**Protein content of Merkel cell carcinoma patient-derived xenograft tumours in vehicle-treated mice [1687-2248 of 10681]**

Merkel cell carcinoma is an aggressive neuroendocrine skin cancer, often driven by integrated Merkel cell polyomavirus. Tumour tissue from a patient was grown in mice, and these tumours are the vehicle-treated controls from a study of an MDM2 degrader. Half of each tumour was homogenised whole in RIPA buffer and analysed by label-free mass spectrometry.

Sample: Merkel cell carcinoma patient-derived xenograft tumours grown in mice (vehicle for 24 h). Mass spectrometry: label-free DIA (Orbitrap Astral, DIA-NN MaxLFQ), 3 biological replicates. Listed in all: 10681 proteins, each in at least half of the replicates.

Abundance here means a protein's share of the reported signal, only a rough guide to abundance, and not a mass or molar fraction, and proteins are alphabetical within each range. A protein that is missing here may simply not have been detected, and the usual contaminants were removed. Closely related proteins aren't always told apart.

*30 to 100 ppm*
ABCB6; ABHD11; ABHD12; ABI2; ACACA; ACADL; ACBD3; ACOT1; ADK; ADRM1; AFDN; AGAP3; AGPAT1; AGPS; AHCTF1; AIP; AK3; AK5.
AKAP17A; AKAP8; AKR1E2; AKT1; ALDH2; ALG11; ANKH; ANXA4; AP2A2; APC2; APPL1; AQR; ARF6; ARFGAP1; ARFIP1; ARHGAP4; ARHGEF2; ARHGEF7.
ARID1A; ARIH1; ARL6IP1; ARL8A; ARMC1; ARMC6; ASAH1; ASH2L; ASNS; ASS1; ATF7IP; ATL1; ATOX1; ATP1A3; ATP6V1F; ATP6V1H; ATXN10; AVIL.
BAG6; BAIAP2; BAIAP2L1; BCAT2; BID; BPNT2; BROX; BYSL; BZW2; C1QBP; C4A; CA2; CAMK2B; CASZ1; CCDC47; CCDC51; CCP110; CD151.
CD2BP2; CD59; CD63; CDCA7L; CDK11B; CDK2; CDK5RAP3; CDKN2AIP; CDKN2AIPNL; CDS2; CDV3; CFAP298; CFI; CHAMP1; CHCHD2; CHDH; CHERP; CHLSN.
CHMP2A; CHMP3; CKS2; CLTB; CMAS; CMPK1; CMTR1; CNOT3; CNOT9; CNPY3; COLGALT1; COPE; COPG2; COPS6; COPS7A; COQ5; COQ8A; COX7A2L.
CPSF1; CPT1A; CRYZ; CSNK1A1; CSNK2A2; CTNNA1; CTNNB1; CWC15; CYFIP1; CYP7B1; DACH2; DAP; DARS2; DBT; DCAF7; DCK; DCPS; DCTN3.
DCUN1D5; DDA1; DDI2; DECR1; DENR; DERL1; DIS3; DNAJC11; DNAJC9; DNM2; DNMT3A; DNPH1; DPM1; DPP7; DPY30; DUS3L; ECE1; EFS.
EIF1AY; EIF3M; EMC1; EMD; EPCAM; ESRP1; ESYT2; ETF1; EXOSC3; EXOSC6; EXOSC8; FAF1; FAM120A; FAM98A; FANCI; FECH; FGG; FHL1.
FIP1L1; FKBP5; FLNC; FMR1; FRG1; G3BP2; GAA; GAPVD1; GCDH; GEMIN5; GIT1; GLYR1; GMPR2; GNA11; GNG4; GNL3; GOSR1; GPALPP1.
GPC1; GRPEL1; GRSF1; GRWD1; GSK3B; GTF2A2; GTF3C2; GTF3C4; GTF3C5; GTPBP1; GTPBP4; H2AC4/H2AC7/H2AC25; HARS1; HAS1; HCCS; HDAC3; HEATR1; HECTD1.
HELLS; HK2; HLTF; HM13; HMBS; HMGCL; HMGN5; HSPBP1; HYCC1; HYPK; IARS2; IDI1; IGFBP2; IGFBP5; IK; IMP4; IMPDH2; INO80.
INTS10; INTS3; INTS9; IPO4; IPO7; ISY1; ITGB1; IWS1; JUP; KDM6A; KIF21A; KIF5B; KLC1; KLC4; KMT2A; KPNA2; KPNA6; KRAS.
LAMP2; LARP7; LCMT1; LDB1; LEMD2; LEMD3; LIG3; LIMS1; LIN7A; LPCAT1; LSG1; LUC7L; LYRM7; MAGT1; MANEAL; MAP1LC3A; MAP2; MAP2K2.
MAP4K4; MAP4K5; MAPK12; MAT2B; MBNL2; MCMBP; MCTS1; METAP2; MFAP2; MGP; MGST3; MOB1A; MORF4L1; MPHOSPH10; MRC1; MRPL17; MRPL30; MRPS10.
MRPS14; MRPS18B; MRPS18C; MRPS2; MRPS26; MRPS27; MRPS5; MT-ATP8; MTFP1; MUC1; MYL1; NAA25; NAA50; NAPB; NAPRT; NARS2; NAT10; NBN.
NCAPG2; NCLN; NCOA5; NCOR2; NDRG1; NDUFA3; NDUFB2; NDUFB8; NEFH; NEGR1; NELFE; NENF; NFIA; NFYC; NHERF1; NIP7; NIT1; NIT2.
NLN; NOC2L; NOL7; NPL; NPLOC4; NPTN; NRIP2; NTPCR; NUDCD1; NUP153; NUP205; NUP35; NUP54; NXT1; OSTC; P4HA1; PABPC4; PAIP1.
PALM; PAWR; PAX6; PBDC1; PBRM1; PC; PCM1; PCYT1A; PCYT2; PDCD4; PDCD6; PDLIM5; PDXDC1; PEPD; PES1; PFAS; PFDN5; PFKP.
PGAP4; PGM3; PHC2; PHIP; PHPT1; PHYKPL; PITPNA; PLAA; PLD3; PLOD1; PLOD3; PMF1; PNPT1; POLR1A; POLR1C; POLR1E; POLR1F; POLR1G.
POLR2A; POLR2E; POLR2F; POR; PPCS; PPIC; PPIG; PPIL2; PPM1A; PPM1E; PPP1R10; PPP1R12A; PPP1R14B; PPP1R7; PPP1R8; PPP2R5D; PPP6R3; PRELP.
PRKAG2; PRKAR1A; PRKRA; PRODH; PRP4K; PRPF3; PRPF38A; PRPF4; PRPSAP2; PRXL2B; PSMD9; PSPH; PTCD3; PTRH2; PUM3; PURA; PURB; PUS1.
PWP2; PYM1; QNG1; RAB2A; RAB3C; RAB8B; RABAC1; RABL3; RAD21; RANBP3; RANGAP1; RBBP5; RBBP9; RBFOX2; RBM10; RBM12B; RBM26; RBM28.
RBMXL1; RCC1; RCN2; RDH14; RELA; RFC1; RHOG; RHOT2; RIOX1; RPAP3; RPL26L1; RPRD2; RPS6KA5; RPS6KB1; RRP12; RRP9; RTN4; S100A4.
SAFB2; SAMD1; SAMM50; SAP30; SARM1; SARS2; SART1; SCAMP1; SCO1; SCO2; SCRIB; SDAD1; SEC16A; SEC23A; SEC23IP; SELENOH; SEPTIN3; SEPTIN5.
SERPING1; SEZ6L2; SF3B5; SLC25A19; SLC25A25; SLC25A29; SLTM; SMARCA2; SMARCB1; SMARCD2; SMARCE1; SMNDC1; SMPD4; SNAP25; SNX5; SNX6; SP1; SPAG9.
SPCS1; SRBD1; SREK1; SRP68; SRPRA; SRSF4; SSR4; SSU72; STAT3; STAU1; STEAP3; STK24; STX1A; STX7; SUGP1; SUGT1; SUN1; SUPT4H1.
SUPT5H; SUPT6H; TAF6; TAOK3; TBC1D15; TBC1D24; TBCC; TBL2; TCEAL2; TERF2IP; THEM6; THOC2; THYN1; TIMM10; TIMM29; TLE3; TMA16; TMED7.
TMEM230; TMEM30A; TMEM41B; TMEM43; TMEM97; TNPO1; TNRC18; TNS1; TOR1AIP1; TOR1AIP2; TP73; TPP2; TRA2A; TRIM24; TRIM29; TRIM33; TRIM72; TRIQK.
TRMT6; TST; TTC38; TXLNA; TXNDC17; TXNL4A; UBA52; UBA6; UBE2E1; UBE2T; UBE3A; UBL4A; UBR7; UFC1; UFM1; UGDH; USF2; USP10.
USP36; USP37; USP39; VIRMA; VPS4B; WAC; WDFY1; WDHD1; WDR12; WDR33; WRNIP1; XRN1; YEATS2; YLPM1; YTHDF2; ZC3H11A; ZGPAT; ZMYM2.
ZMYND8; ZNF629; ZNF638; ZNF777.